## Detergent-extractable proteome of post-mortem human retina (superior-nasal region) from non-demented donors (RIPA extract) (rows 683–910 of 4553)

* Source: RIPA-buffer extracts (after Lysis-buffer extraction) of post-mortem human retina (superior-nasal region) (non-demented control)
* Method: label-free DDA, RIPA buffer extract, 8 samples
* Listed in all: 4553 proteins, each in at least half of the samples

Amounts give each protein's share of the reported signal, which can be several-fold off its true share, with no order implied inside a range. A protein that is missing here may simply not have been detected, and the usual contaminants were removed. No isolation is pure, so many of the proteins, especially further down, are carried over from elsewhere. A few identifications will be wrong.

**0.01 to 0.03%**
* Alpha-aminoadipic semialdehyde synthase, mitochondrial (AASS)	usual location: mitochondrion
* Lysophosphatidylserine lipase ABHD12 (ABHD12)	usual location: endoplasmic reticulum
* Fatty acid CoA ligase Acsl3 (ACSL3)	usual location: mitochondrion and peroxisome
* Aminoacylase-1 (ACY1)	usual location: cytoplasm
* Beta-adducin (ADD2)	usual location: cytoplasm and cytoskeleton
* Adenylosuccinate synthetase isozyme 2 (ADSS2)	usual location: cytoplasm and mitochondrion
* Delta-aminolevulinic acid dehydratase (ALAD)	usual location: cytoplasm and cytosol
* Aldehyde dehydrogenase 1A1 (ALDH1A1)	usual location: cytoplasm and cytosol
* Methylmalonate-semialdehyde/malonate-semialdehyde dehydrogenase [acylating], mitochondrial (ALDH6A1)	usual location: mitochondrion
* Protein AMBP (AMBP)	usual location: secreted and endoplasmic reticulum
* Acidic leucine-rich nuclear phosphoprotein 32 family member E (ANP32E)	usual location: cytoplasm and nucleus
* AP-2 complex subunit alpha-1 (AP2A1)	usual location: cell membrane and membrane
* DNA repair nuclease/redox regulator APEX1 (APEX1)	usual location: nucleus and nucleolus
* MICOS complex subunit MIC26 (APOO)	usual location: mitochondrion and secreted
* Rho GDP-dissociation inhibitor 1 (ARHGDIA)	usual location: cytoplasm
* Bifunctional purine biosynthesis protein ATIC (ATIC)	usual location: cytoplasm and cytosol
* Sodium/potassium-transporting ATPase subunit beta-3 (ATP1B3)	usual location: apical cell membrane and basolateral cell membrane
* Plasma membrane calcium-transporting ATPase 2 (ATP2B2)	usual location: cell membrane and synapse
* ATP synthase subunit epsilon-like protein, mitochondrial (ATP5F1EP2)	usual location: mitochondrion
* ATP synthase F(0) complex subunit f, mitochondrial (ATP5MF)	usual location: mitochondrion
* V-type proton ATPase subunit S1 (ATP6AP1)	usual location: endoplasmic reticulum and cytoplasmic vesicle
* V-type proton ATPase subunit C 1 (ATP6V1C1)	usual location: cytoplasmic vesicle and secretory vesicle
* V-type proton ATPase subunit D (ATP6V1D)	usual location: membrane and cytoplasmic vesicle
* Basal cell adhesion molecule (BCAM)	usual location: cell membrane
* Branched-chain-amino-acid aminotransferase, cytosolic (BCAT1)	usual location: cytoplasm
* Cholinesterase (BCHE)	usual location: secreted
* Myc box-dependent-interacting protein 1 (BIN1)	usual location: nucleus and cytoplasm
* Flavin reductase (NADPH) (BLVRB)	usual location: cytoplasm
* Protein BRICK1 (BRK1)	usual location: cytoplasm and cytoskeleton
* Voltage-dependent calcium channel subunit alpha-2/delta-1 (CACNA2D1)	usual location: membrane and cell membrane
* Cell adhesion molecule 3 (CADM3)	usual location: cell membrane and cell junction
* Guided entry of tail-anchored proteins factor CAMLG (CAMLG)	usual location: endoplasmic reticulum
* Calpain small subunit 1 (CAPNS1)	usual location: cytoplasm and cell membrane
* F-actin-capping protein subunit beta (CAPZB)	usual location: cytoplasm and cytoskeleton
* Catalase (CAT)	usual location: peroxisome
* Caveolin-1 (CAV1)	usual location: Golgi and cell membrane
* Caveolae-associated protein 1 (CAVIN1)	usual location: membrane and caveola
* Coiled-coil domain-containing protein 90B, mitochondrial (CCDC90B)	usual location: mitochondrion
* CD9 antigen (CD9)	usual location: cell membrane and membrane
* Phosphatidate cytidylyltransferase 2 (CDS2)	usual location: endoplasmic reticulum
* Cell surface hyaluronidase CEMIP2 (CEMIP2)	usual location: cell membrane
* Charged multivesicular body protein 6 (CHMP6)	usual location: endomembrane system and endosome membrane
* Protein canopy homolog 2 (CNPY2)	usual location: endoplasmic reticulum
* Complexin-4 (CPLX4)	usual location: synapse and cell membrane
* Copine-3 (CPNE3)	usual location: nucleus and cytoplasm
* Copine-6 (CPNE6)	usual location: cytoplasm and cell membrane
* Beta-crystallin B1 (CRYBB1)
* Cytochrome b5 (CYB5A)	usual location: endoplasmic reticulum and microsome membrane
* Cytochrome b5 type B (CYB5B)	usual location: mitochondrion
* Dynactin subunit 3 (DCTN3)	usual location: cytoplasm and cytoskeleton
* Spliceosome RNA helicase DDX39B (DDX39B)	usual location: nucleus and cytoplasm
* Dehydrogenase/reductase SDR family member 7 (DHRS7)	usual location: endoplasmic reticulum
* ATP-dependent RNA helicase DHX15 (DHX15)	usual location: nucleus and nucleolus
* Dihydrolipoyllysine-residue acetyltransferase component of pyruvate dehydrogenase complex, mitochondrial (DLAT)	usual location: mitochondrion
* Dystrophin (DMD)	usual location: cell membrane and sarcolemma
* Dipeptidyl peptidase 3 (DPP3)	usual location: cytoplasm and cytosol
* A-type potassium channel modulatory protein DPP6 (DPP6)	usual location: cell membrane
* Desmoplakin (DSP)	usual location: cell junction and desmosome
* Enoyl-CoA hydratase, mitochondrial (ECHS1)	usual location: mitochondrion
* Enoyl-CoA delta isomerase 1, mitochondrial (ECI1)	usual location: mitochondrion
* Elongation factor 1-gamma (EEF1G)
* Eukaryotic initiation factor 4A-III (EIF4A3)	usual location: nucleus and cytoplasm
* Eukaryotic translation initiation factor 4B (EIF4B)
* Echinoderm microtubule-associated protein-like 2 (EML2)	usual location: cytoplasm and cytoskeleton
* Enolase-phosphatase E1 (ENOPH1)	usual location: cytoplasm and nucleus
* Band 4.1-like protein 1 (EPB41L1)	usual location: cytoplasm and cytoskeleton
* Epidermal growth factor receptor substrate 15-like 1 (EPS15L1)	usual location: cell membrane and nucleus
* Endoplasmic reticulum resident protein 29 (ERP29)	usual location: endoplasmic reticulum and melanosome
* Endoplasmic reticulum resident protein 44 (ERP44)	usual location: endoplasmic reticulum
* Electron transfer flavoprotein subunit alpha, mitochondrial (ETFA)	usual location: mitochondrion
* Electron transfer flavoprotein subunit beta (ETFB)	usual location: mitochondrion
* Electron transfer flavoprotein-ubiquinone oxidoreductase, mitochondrial (ETFDH)	usual location: mitochondrion
* RNA-binding protein EWS (EWSR1)	usual location: nucleus and cytoplasm
* Fatty acid-binding protein 5 (FABP5)	usual location: cytoplasm and nucleus
* Soluble lamin-associated protein of 75 kDa (FAM169A)	usual location: nucleus
* Phenylalanine--tRNA ligase beta subunit (FARSB)	usual location: cytoplasm
* Mitochondrial fission 1 protein (FIS1)	usual location: mitochondrion and peroxisome
* Filamin-B (FLNB)	usual location: cytoplasm and cell cortex
* Flotillin-2 (FLOT2)	usual location: cell membrane and membrane
* Neuromodulin (GAP43)	usual location: cell membrane and cell projection
* ATPase GET3 (GET3)	usual location: cytoplasm and endoplasmic reticulum
* Gamma-glutamylcyclotransferase (GGCT)
* GH3 domain-containing protein (GHDC)	usual location: endoplasmic reticulum and nucleus
* Growth hormone-inducible transmembrane protein (GHITM)	usual location: mitochondrion
* Guanine nucleotide-binding protein subunit beta-5 (GNB5)	usual location: membrane
* Guanine nucleotide-binding protein G(I)/G(S)/G(O) subunit gamma-7 (GNG7)	usual location: cell membrane
* Growth factor receptor-bound protein 2 (GRB2)	usual location: nucleus and cytoplasm
* Very-long-chain (3R)-3-hydroxyacyl-CoA dehydratase 3 (HACD3)	usual location: endoplasmic reticulum
* Hydroxyacylglutathione hydrolase, mitochondrial (HAGH)	usual location: mitochondrion and cytoplasm
* Hepatic and glial cell adhesion molecule (HEPACAM)	usual location: cytoplasm and cell membrane
* Hepatocyte growth factor-regulated tyrosine kinase substrate (HGS)	usual location: cytoplasm and early endosome membrane
* 3-hydroxyisobutyrate dehydrogenase, mitochondrial (HIBADH)	usual location: mitochondrion
* Non-histone chromosomal protein HMG-14 (HMGN1)	usual location: nucleus and cytoplasm
* Heterogeneous nuclear ribonucleoprotein H3 (HNRNPH3)	usual location: nucleus
* Heterogeneous nuclear ribonucleoprotein U-like protein 2 (HNRNPUL2)	usual location: nucleus
* Peroxisomal multifunctional enzyme type 2 (HSD17B4)	usual location: peroxisome
* Heat shock 70 kDa protein 4L (HSPA4L)	usual location: cytoplasm and nucleus
* Isoleucine--tRNA ligase, mitochondrial (IARS2)	usual location: mitochondrion
* Isocitrate dehydrogenase [NAD] subunit alpha, mitochondrial (IDH3A)	usual location: mitochondrion
* Interleukin enhancer-binding factor 3 (ILF3)	usual location: nucleus and nucleolus
* Inosine-5'-monophosphate dehydrogenase 2 (IMPDH2)	usual location: cytoplasm and nucleus
* Importin-7 (IPO7)	usual location: cytoplasm and nucleus
* Integrin beta-8 (ITGB8)	usual location: cell membrane
* Inter-alpha-trypsin inhibitor heavy chain H5 (ITIH5)	usual location: secreted
* KH domain-containing, RNA-binding, signal transduction-associated protein 1 (KHDRBS1)	usual location: nucleus and cytoplasm
* Kinesin-1 heavy chain (KIF5B)	usual location: cytoplasm and cytoskeleton
* Importin subunit beta-1 (KPNB1)	usual location: cytoplasm and nucleus
* Keratin, type II cytoskeletal 8 (KRT8)	usual location: cytoplasm and nucleus
* Glutathione S-transferase LANCL1 (LANCL1)	usual location: cytoplasm and cell membrane
* LIM and SH3 domain protein 1 (LASP1)	usual location: cytoplasm and cell cortex
* Mitochondrial proton/calcium exchanger protein (LETM1)	usual location: mitochondrion
* Galectin-related protein (LGALSL)
* Phospholysine phosphohistidine inorganic pyrophosphate phosphatase (LHPP)	usual location: cytoplasm and nucleus
* Protein ERGIC-53 (LMAN1)	usual location: endoplasmic reticulum and Golgi
* Lumican (LUM)	usual location: secreted and extracellular space
* Mitogen-activated protein kinase 1 (MAPK1)	usual location: cytoplasm and cytoskeleton
* S-adenosylmethionine synthase isoform type-2 (MAT2A)
* Acyl-coenzyme A thioesterase MBLAC2 (MBLAC2)	usual location: endoplasmic reticulum and cell membrane
* Myelin basic protein (MBP)	usual location: myelin membrane and nucleus
* Mediator of DNA damage checkpoint protein 1 (MDC1)	usual location: nucleus and chromosome
* NADP-dependent malic enzyme, mitochondrial (ME3)	usual location: mitochondrion
* Methyl-CpG-binding protein 2 (MECP2)	usual location: nucleus
* Protein MEMO1 (MEMO1)
* NADH-ubiquinone oxidoreductase chain 4 (MT-ND4)	usual location: mitochondrion
* Matrix-remodeling-associated protein 7 (MXRA7)	usual location: membrane
* Nucleosome assembly protein 1-like 4 (NAP1L4)	usual location: nucleus and cytoplasm
* NAD(P)H-hydrate epimerase (NAXE)	usual location: mitochondrion and secreted
* BOS complex subunit NCLN (NCLN)	usual location: endoplasmic reticulum
* NADH dehydrogenase [ubiquinone] 1 alpha subcomplex subunit 10, mitochondrial (NDUFA10)	usual location: mitochondrion
* NADH dehydrogenase [ubiquinone] 1 alpha subcomplex subunit 11 (NDUFA11)	usual location: mitochondrion
* NADH dehydrogenase [ubiquinone] 1 alpha subcomplex subunit 3 (NDUFA3)	usual location: mitochondrion
* NADH dehydrogenase [ubiquinone] 1 beta subcomplex subunit 1 (NDUFB1)	usual location: mitochondrion
* NADH dehydrogenase [ubiquinone] 1 subunit C2 (NDUFC2)	usual location: mitochondrion
* NADH dehydrogenase [ubiquinone] iron-sulfur protein 4, mitochondrial (NDUFS4)	usual location: mitochondrion
* NADH dehydrogenase [ubiquinone] iron-sulfur protein 7, mitochondrial (NDUFS7)	usual location: mitochondrion
* Neuronal growth regulator 1 (NEGR1)	usual location: cell membrane
* Nucleobindin-2 (NUCB2)	usual location: Golgi and membrane
* Nuclear mitotic apparatus protein 1 (NUMA1)	usual location: nucleus and nucleoplasm
* Nuclear pore membrane glycoprotein 210 (NUP210)	usual location: nucleus and nuclear pore complex
* 2-oxoglutarate dehydrogenase-like, mitochondrial (OGDHL)	usual location: mitochondrion
* Oligodendrocyte-myelin glycoprotein (OMG)	usual location: cell membrane
* Dynamin-like GTPase OPA1, mitochondrial (OPA1)	usual location: mitochondrion
* Opioid-binding protein/cell adhesion molecule (OPCML)	usual location: cell membrane
* Poly(rC)-binding protein 1 (PCBP1)	usual location: nucleus and cytoplasm
* Purkinje cell protein 2 homolog (PCP2)
* Prenylcysteine oxidase 1-like (PCYOX1L)	usual location: secreted
* Programmed cell death 6-interacting protein (PDCD6IP)	usual location: cytoplasm and cytosol
* Rod cGMP-specific 3',5'-cyclic phosphodiesterase subunit alpha (PDE6A)	usual location: cell membrane and cell projection
* Protein disulfide-isomerase A4 (PDIA4)	usual location: endoplasmic reticulum and melanosome
* Protein disulfide-isomerase A6 (PDIA6)	usual location: endoplasmic reticulum and cell membrane
* Pyridoxal kinase (PDXK)	usual location: cytoplasm and cytosol
* ATP-dependent 6-phosphofructokinase, liver type (PFKL)	usual location: cytoplasm
* ATP-dependent 6-phosphofructokinase, platelet type (PFKP)	usual location: cytoplasm
* Glycerol-3-phosphate phosphatase (PGP)
* Phytanoyl-CoA hydroxylase-interacting protein-like (PHYHIPL)
* 1-phosphatidylinositol 4,5-bisphosphate phosphodiesterase delta-1 (PLCD1)
* Inorganic pyrophosphatase 2, mitochondrial (PPA2)	usual location: mitochondrion
* Protein phosphatase 1H (PPM1H)	usual location: nucleus and cytoplasm
* Calcineurin subunit B type 1 (PPP3R1)	usual location: cytoplasm and cytosol
* cAMP-dependent protein kinase type II-alpha regulatory subunit (PRKAR2A)	usual location: cytoplasm and cell membrane
* Pre-mRNA-processing factor 6 (PRPF6)	usual location: nucleus and nucleoplasm
* Phosphoserine aminotransferase (PSAT1)
* Proteasome subunit alpha type-3 (PSMA3)	usual location: cytoplasm and nucleus
* Proteasome subunit alpha type-5 (PSMA5)	usual location: cytoplasm and nucleus
* Proteasome subunit alpha type-6 (PSMA6)	usual location: cytoplasm and nucleus
* Proteasome subunit beta type-5 (PSMB5)	usual location: cytoplasm and nucleus
* 26S proteasome non-ATPase regulatory subunit 11 (PSMD11)	usual location: nucleus and cytoplasm
* 26S proteasome non-ATPase regulatory subunit 7 (PSMD7)
* 26S proteasome non-ATPase regulatory subunit 8 (PSMD8)
* Proteasome activator complex subunit 2 (PSME2)
* Paraspeckle component 1 (PSPC1)	usual location: nucleus and nucleolus
* Prostaglandin E synthase 2 (PTGES2)	usual location: Golgi and cytoplasm
* Putative peptidyl-tRNA hydrolase PTRHD1 (PTRHD1)
* Ras-related protein Rab-1B (RAB1B)	usual location: cytoplasm and membrane
* RNA-binding protein Raly (RALY)	usual location: nucleus
* Ran-binding protein 3 (RANBP3)	usual location: cytoplasm and nucleus
* RNA-binding protein 14 (RBM14)	usual location: nucleus and nucleolus
* Reticulocalbin-1 (RCN1)	usual location: endoplasmic reticulum
* Retinol dehydrogenase 12 (RDH12)	usual location: endoplasmic reticulum
* Radixin (RDX)	usual location: cell membrane and cytoplasm
* Regucalcin (RGN)	usual location: cytoplasm
* Regulator of G-protein signaling 9 (RGS9)	usual location: membrane
* Regulating synaptic membrane exocytosis protein 1 (RIMS1)	usual location: cell membrane and synapse
* Ribonuclease inhibitor (RNH1)	usual location: cytoplasm and nucleus
* Large ribosomal subunit protein uL13 (RPL13A)	usual location: cytoplasm
* Large ribosomal subunit protein P1 (RPLP1)
* Small ribosomal subunit protein eS12 (RPS12)	usual location: cytoplasm and nucleus
* Small ribosomal subunit protein uS7 (RPS5)	usual location: cytoplasm and nucleus
* Ribosome-binding protein 1 (RRBP1)	usual location: endoplasmic reticulum
* Reticulon-3 (RTN3)	usual location: endoplasmic reticulum and Golgi
* Protein S100-A13 (S100A13)	usual location: cytoplasm and secreted
* Phosphatidylinositol-3-phosphatase SAC1 (SACM1L)	usual location: endoplasmic reticulum and Golgi
* Splicing factor 3A subunit 1 (SF3A1)	usual location: nucleus
* Sideroflexin-3 (SFXN3)	usual location: mitochondrion
* Small glutamine-rich tetratricopeptide repeat-containing protein alpha (SGTA)	usual location: cytoplasm and nucleus
* Tyrosine-protein phosphatase non-receptor type substrate 1 (SIRPA)	usual location: membrane
* Electrogenic aspartate/glutamate antiporter SLC25A12, mitochondrial (SLC25A12)	usual location: mitochondrion
* ADP/ATP translocase 1 (SLC25A4)	usual location: mitochondrion and membrane
* Sarcolemmal membrane-associated protein (SLMAP)	usual location: cell membrane and sarcolemma
* Beta-2-syntrophin (SNTB2)	usual location: membrane and cytoplasmic vesicle
* Spectrin beta chain, non-erythrocytic 2 (SPTBN2)	usual location: cytoplasm and cytoskeleton
* SRC kinase signaling inhibitor 1 (SRCIN1)	usual location: cytoplasm and cytoskeleton
* Syntaxin-7 (STX7)	usual location: early endosome membrane
* Synaptic vesicle glycoprotein 2A (SV2A)	usual location: presynapse and cytoplasmic vesicle
* Synaptic vesicle glycoprotein 2B (SV2B)	usual location: cytoplasmic vesicle and secretory vesicle
* Heterogeneous nuclear ribonucleoprotein Q (SYNCRIP)	usual location: cytoplasm and microsome
* Synaptogyrin-1 (SYNGR1)	usual location: cytoplasmic vesicle and secretory vesicle
* Protein TFG (TFG)	usual location: endoplasmic reticulum
* Triokinase/FMN cyclase (TKFC)
* Transmembrane emp24 domain-containing protein 7 (TMED7)	usual location: endoplasmic reticulum and Golgi
* Transmembrane emp24 domain-containing protein 9 (TMED9)	usual location: endoplasmic reticulum and Golgi
* Voltage-gated monoatomic cation channel TMEM109 (TMEM109)	usual location: nucleus and endoplasmic reticulum
* Transmembrane protein 43 (TMEM43)	usual location: endoplasmic reticulum and nucleus
* Thymosin beta-4 (TMSB4X)	usual location: cytoplasm and cytoskeleton
* Thioredoxin-related transmembrane protein 4 (TMX4)	usual location: nucleus and endoplasmic reticulum
* Tenascin-R (TNR)	usual location: secreted and extracellular space
* Toll-interacting protein (TOLLIP)	usual location: cytoplasm and endosome
* Tubulin polymerization-promoting protein (TPPP)	usual location: Golgi and cytoplasm
* Tubulin beta-4B chain (TUBB4B)	usual location: cytoplasm and cytoskeleton
* Thioredoxin-like protein 1 (TXNL1)	usual location: cytoplasm and nucleus
* Thioredoxin reductase 1, cytoplasmic (TXNRD1)	usual location: cytoplasm and nucleus
* Ubiquitin-conjugating enzyme E2 L3 (UBE2L3)	usual location: nucleus and cytoplasm
* Cytochrome b-c1 complex subunit 8 (UQCRQ)	usual location: mitochondrion
* Vesicle-associated membrane protein 2 (VAMP2)	usual location: cytoplasmic vesicle and secretory vesicle
* Vesicle-associated membrane protein-associated protein B/C (VAPB)	usual location: endoplasmic reticulum
* Visinin-like protein 1 (VSNL1)
* Vitronectin (VTN)	usual location: secreted and extracellular space
* Xaa-Pro aminopeptidase 1 (XPNPEP1)	usual location: cytoplasm and cytosol